**RRM1 (Ribonucleoside-diphosphate reductase) in Bos taurus**

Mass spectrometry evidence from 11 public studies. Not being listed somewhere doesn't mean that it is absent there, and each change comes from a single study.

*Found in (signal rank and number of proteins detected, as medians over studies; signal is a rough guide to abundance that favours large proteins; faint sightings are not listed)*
  MDBK cells | rank 200 of 3100 (1 study)
  MDBK cells (Bos taurus with Caprine alphaherpesvirus 1) | rank 210 of 3100 (1 study)
  rumen epithelium | rank 960 of 3000 (1 study)
  oocytes | rank 540 of 840 (1 study)
  blastocyst | rank 1200 of 2300 (1 study)
  embryo | rank 1100 of 1700 (1 study)
  kidney | rank 2300 of 5200 (1 study)
  arcuate nucleus | rank 2400 of 4300 (1 study)
  granulosa cells | rank 2300 of 4100 (1 study)
  testis | rank 3000 of 4400 (1 study)

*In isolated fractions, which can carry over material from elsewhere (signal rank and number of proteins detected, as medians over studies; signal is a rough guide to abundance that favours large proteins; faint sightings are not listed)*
  BL20 cells, extracellular vesicles (Bos taurus with Theileria annulata) | rank 170 of 810 (1 study)
  uterine fluid, extracellular vesicles | rank 590 of 2100 (1 study)